Putative trans-sialidase, Group I (C4B63_14g140), Trypanosoma cruzi [A0A2V2VMX1]

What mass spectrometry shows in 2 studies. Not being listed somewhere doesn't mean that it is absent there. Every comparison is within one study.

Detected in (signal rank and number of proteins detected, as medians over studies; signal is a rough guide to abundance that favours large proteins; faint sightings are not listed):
trypomastigotes | no. 500 of 2300 (1 study)
cultured cells | no. 1000 of 3300 (1 study)

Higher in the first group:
Trypanosoma cruzi Sylvio X10 cell culture-derived trypomastigotes from infected H9-C2 cardiomyocyte cultures vs Trypanosoma cruzi Sylvio X10 epimastigotes from axenic culture | cell-derived trypomastigotes vs epimastigotes | quantified only in Cell-derived trypomastigotes (n=4)